**elyC – Envelope biogenesis factor ElyC, Escherichia coli**

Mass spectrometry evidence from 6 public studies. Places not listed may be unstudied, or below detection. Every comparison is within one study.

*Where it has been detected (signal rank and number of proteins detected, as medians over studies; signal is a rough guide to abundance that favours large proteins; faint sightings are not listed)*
cultured cells [rank 1200 of 2500 (3 studies, 1200 to 1800)]
cultured cells (Escherichia coli with Escherichia virus T7) [rank 1700 of 2700 (1 study)]

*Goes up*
nitroxoline-resistant mutant M10 vs wild type, in Escherichia coli ATCC 25922 grown to early stationary phase in Mueller-Hinton broth: 1.8x (n=4)

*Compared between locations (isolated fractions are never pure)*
Tris/Triton X-100-soluble fraction vs Tris-soluble fraction, in Escherichia coli K-12 MG1655 cells grown in LB to early stationary phase: quantified only in Triton-soluble (n=3)